# Proteins co-purifying with RPS3 from human cells treated with PR20 dipeptide

PR20 is a synthetic peptide of twenty proline–arginine repeats, modelling the toxic arginine-rich dipeptides made from the expanded GGGGCC repeat in C9ORF72 in ALS. These dipeptides coat DNA and RNA and collect at nucleoli. Cultured human cells were exposed to PR20, then RPS3 (uS3), a small ribosomal subunit protein, was captured on magnetic beads and compared with a control pull-down from cells given the same treatment.

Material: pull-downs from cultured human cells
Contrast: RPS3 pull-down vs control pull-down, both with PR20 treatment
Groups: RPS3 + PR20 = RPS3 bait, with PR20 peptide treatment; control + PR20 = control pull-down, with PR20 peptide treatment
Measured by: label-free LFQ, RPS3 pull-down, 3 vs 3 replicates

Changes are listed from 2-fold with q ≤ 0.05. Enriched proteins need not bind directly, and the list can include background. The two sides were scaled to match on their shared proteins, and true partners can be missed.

Of 270 proteins compared, 99 were enriched.

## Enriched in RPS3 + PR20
Symbol	Protein name	Fold	Replicates agreeing	q
RPS9	Small ribosomal subunit protein uS4	1600x	3/3	1e-05
RPS16	Small ribosomal subunit protein uS9	750x	3/3	2e-06
RPS20	Small ribosomal subunit protein uS10	560x	3/3	3e-06
RPS3	Small ribosomal subunit protein uS3	510x	3/3	6e-07
RPS11	Small ribosomal subunit protein uS17	510x	3/3	1e-06
DHX9	ATP-dependent RNA helicase A	270x	3/3	4e-07
RPS3A	Small ribosomal subunit protein eS1	240x	3/3	3e-06
RPS2	Small ribosomal subunit protein uS5	220x	3/3	4e-07
RPS19	Small ribosomal subunit protein eS19	220x	3/3	5e-06
RPS18	Small ribosomal subunit protein uS13	210x	3/3	0.0004
RPS4X	Small ribosomal subunit protein eS4, X isoform	180x	3/3	3e-05
RPS6	Small ribosomal subunit protein eS6	130x	3/3	2e-05
RPS8	Small ribosomal subunit protein eS8	120x	3/3	7e-07
RPS25	Small ribosomal subunit protein eS25	100x	3/3	3e-05
RPS23	Small ribosomal subunit protein uS12	93x	3/3	7e-05
RPL4	Large ribosomal subunit protein uL4	87x	3/3	2e-05
RPL7	Large ribosomal subunit protein uL30	87x	3/3	1e-05
RPS12	Small ribosomal subunit protein eS12	67x	3/3	3e-05
RPS13	Small ribosomal subunit protein uS15	65x	3/3	8e-06
RPS5	Small ribosomal subunit protein uS7	64x	3/3	3e-05
RPS24	Small ribosomal subunit protein eS24	62x	3/3	3e-05
RPL23A	Large ribosomal subunit protein uL23	49x	3/3	0.0001
RPL10A	Large ribosomal subunit protein uL1	45x	3/3	6e-07
RPL30	Large ribosomal subunit protein eL30	38x	3/3	6e-07
RPL5	Large ribosomal subunit protein uL18	32x	3/3	9e-06
RPL14	Large ribosomal subunit protein eL14	31x	3/3	2e-05
ILF2	Interleukin enhancer-binding factor 2	26x	3/3	3e-06
ILF3	Interleukin enhancer-binding factor 3	25x	3/3	1e-05
RPL6	Large ribosomal subunit protein eL6	24x	3/3	3e-05
RPL32	Large ribosomal subunit protein eL32	22x	3/3	0.0004
RPL3	Large ribosomal subunit protein uL3	22x	3/3	9e-06
RPSA	Small ribosomal subunit protein uS2	22x	3/3	0.0005
PRRC2C	Protein PRRC2C	19x	3/3	5e-05
DHX30	ATP-dependent RNA helicase DHX30	15x	3/3	2e-05
CAPRIN1	Caprin-1	15x	3/3	0.0007
POP1	Ribonucleases P/MRP protein subunit POP1	15x	3/3	2e-05
RPL28	Large ribosomal subunit protein eL28	15x	3/3	0.001
NCL	Nucleolin	14x	3/3	2e-05
RPL13	Large ribosomal subunit protein eL13	14x	3/3	0.0008
RPL12	Large ribosomal subunit protein uL11	11x	3/3	0.0002
RPL8	Large ribosomal subunit protein uL2	11x	3/3	0.0009
RPLP0/RPLP0P6	Large ribosomal subunit protein uL10	9.8x	3/3	3e-05
RPL27A	Large ribosomal subunit protein uL15	9.2x	2/2	0.0004
LARP1	La-related protein 1	7.6x	3/3	0.0002
ZC3HAV1	Zinc finger CCCH-type antiviral protein 1	6.3x	3/3	0.0002
SET/SETSIP	Protein SET	5.6x	3/3	0.02
RPLP2	Large ribosomal subunit protein P2	5.5x	3/3	0.009
SYNCRIP	Heterogeneous nuclear ribonucleoprotein Q	5x	3/3	0.0003
HNRNPU	Heterogeneous nuclear ribonucleoprotein U	4.3x	3/3	0.0005
PLEC	Plectin	4.2x	3/3	0.0008
RPL27	Large ribosomal subunit protein eL27	3.9x	3/3	0.005
DDX21	Nucleolar RNA helicase 2	3.8x	3/3	0.01
G3BP1	Ras GTPase-activating protein-binding protein 1	2.7x	3/3	0.01
RBM14	RNA-binding protein 14	2.6x	3/3	0.01
RBMX/RBMXL1	RNA-binding motif protein, X chromosome	2.1x	3/3	0.04

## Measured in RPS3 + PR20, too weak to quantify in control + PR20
Symbol	Name	Replicates detected
RPS14	Small ribosomal subunit protein uS11	3/3
RPS7	Small ribosomal subunit protein eS7	3/3
RPS15A	Small ribosomal subunit protein uS8	3/3
RPS29	Small ribosomal subunit protein uS14	3/3
RPL31	Large ribosomal subunit protein eL31	3/3
RPL22	Large ribosomal subunit protein eL22	3/3
RRP12	RRP12-like protein	3/3
TSR1	Pre-rRNA-processing protein TSR1 homolog	3/3
LTV1	Protein LTV1 homolog	3/3
SRSF6	Serine/arginine-rich splicing factor 6	3/3
RPL11	Large ribosomal subunit protein uL5	3/3
BYSL	Bystin	3/3
FAU	Ubiquitin-like FUBI-ribosomal protein eS30 fusion protein	3/3
RPL17	Large ribosomal subunit protein uL22	3/3
RPL34	Large ribosomal subunit protein eL34	3/3
RPL35A	Large ribosomal subunit protein eL33	3/3
RPL36	Large ribosomal subunit protein eL36	3/3
RPS26/RPS26P11	Small ribosomal subunit protein eS26	3/3
RPL9	Large ribosomal subunit protein uL6	3/3
RPL21	Large ribosomal subunit protein eL21	3/3
NOL6	Nucleolar protein 6	3/3
RPS21	Small ribosomal subunit protein eS21	3/3
LYAR	Cell growth-regulating nucleolar protein	3/3
RPL36AL/RPL36A	Ribosomal protein eL42-like	3/3
H1-2	Histone H1.2	3/3
MTDH	Protein LYRIC	3/3
GTPBP4	GTP-binding protein 4	3/3
PYM1	Partner of Y14 and mago	3/3
NAT10	RNA cytidine acetyltransferase	3/3
H1-5	Histone H1.5	3/3
TOP1	DNA topoisomerase 1	3/3
RPL37A	Large ribosomal subunit protein eL43	3/3
DIMT1	Dimethyladenosine transferase	3/3
NOB1	RNA-binding protein NOB1	3/3
RRP7A	Ribosomal RNA-processing protein 7 homolog A	3/3
GNL3	Guanine nucleotide-binding protein-like 3	3/3
HNRNPR	Heterogeneous nuclear ribonucleoprotein R	3/3
SRSF3	Serine/arginine-rich splicing factor 3	3/3
MKI67	Proliferation marker protein Ki-67	3/3
NOP16	Nucleolar protein 16	3/3
HNRNPD	Heterogeneous nuclear ribonucleoprotein D0	3/3
UTP20	Small subunit processome component 20 homolog	3/3
RBM4/RBM4B	RNA-binding protein 4	3/3
ALYREF	THO complex subunit 4	3/3

Small-subunit proteins lead the list, with many large-subunit proteins also enriched, consistent with capture of whole ribosomes and, through TSR1, LTV1, bystin (BYSL) and RRP12, pre-40S particles. RNA-binding proteins including DHX9, the ILF2–ILF3 pair and the stress-granule proteins G3BP1 and CAPRIN1 also co-purify, possibly bridged by RNA.